Caenorhabditis elegans pcp-1 – Putative serine protease pcp-1 [P34610]

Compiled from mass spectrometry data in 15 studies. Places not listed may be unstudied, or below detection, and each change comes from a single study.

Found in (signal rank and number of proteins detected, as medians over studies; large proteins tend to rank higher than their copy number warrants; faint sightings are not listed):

intestine	rank 670 of 2100 (1 study)
dauer larva	rank 1300 of 3100 (1 study)
larva	rank 1300 of 3300 (1 study)
young adult	rank 2000 of 5200 (2 studies, 1400 to 2600)
whole organism	rank 2000 of 4900 (2 studies, 1900 to 2200)
whole animal	rank 2300 of 5500 (2 studies, 2000 to 2600)
L4 larva	rank 2800 of 6000 (1 study)
whole body	rank 2700 of 5200 (6 studies, 1800 to 3300)

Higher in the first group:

whole adult C. elegans worms; daf-2(e1370) vs wild type, both at day 15 of adulthood: 3× (n=4)

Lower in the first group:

single whole adult Caenorhabditis elegans worms; adult day 10 vs adult day 1: 2.9× (n=10)
single whole adult Caenorhabditis elegans worms; adult day 5 vs adult day 1: 3× (n=11)
whole adult C. elegans worms; day 15 vs day 1 of adulthood, wild type: 2.1× (n=4)
1-day-old adult Caenorhabditis elegans sek-1 mutant worms; cisplatin (300 ug/ml, 6 h) vs untreated, in sek-1 mutants: 1.5× (n=4)

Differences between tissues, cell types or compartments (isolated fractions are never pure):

Caenorhabditis elegans; gonad vs intestine, single-worm tissue: quantified only in intestine, 1 worm (n=6)
Caenorhabditis elegans; gonad vs intestine, tissue pooled from five worms: quantified only in intestine, 5 worms (n=4)
Caenorhabditis elegans; gonad vs intestine: quantified only in intestine (n=3)